**Zymomonas mobilis ZMO0894 – NERD domain protein**

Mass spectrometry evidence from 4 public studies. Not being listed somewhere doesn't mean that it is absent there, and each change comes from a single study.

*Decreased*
- Zymomonas mobilis ZM4 cultures in minimal glucose medium | oxygen exposure for 120 min vs anaerobic time zero | 1.5x (n=3)
- cell pellets of Zymomonas mobilis ZM4 expressing Caulobacter crescentus glycosyl hydrolase GH3 | cellobiose-adapted growth vs glucose growth | 9.8x (n=3)
- cell pellets of Zymomonas mobilis ZM4 expressing Caulobacter crescentus glycosyl hydrolase GH3 | sucrose-adapted growth vs glucose growth | 2.5x (n=3)
- Zymomonas mobilis ZM4 cells grown in rich medium with glucose | aerobic vs anaerobic growth, rich medium, stationary phase | 2.9x (n=3)
- Zymomonas mobilis ZM4 cells grown in minimal medium with glucose vs Zymomonas mobilis ZM4 cells grown in rich medium with glucose | minimal vs rich medium, anaerobic, growth phase | 2x (n=3)
- anaerobic minimal-medium cultures of Zymomonas mobilis ZM4 grown on glucose | ammonium-limited shift to N2 fixation (2 h) vs ammonium-replete control at 2 h | 1.7x (n=2)
- anaerobic minimal-medium cultures of Zymomonas mobilis ZM4 grown on glucose | 6 h vs first sample during ammonium-limited shift to N2 fixation | 2.7x (n=3)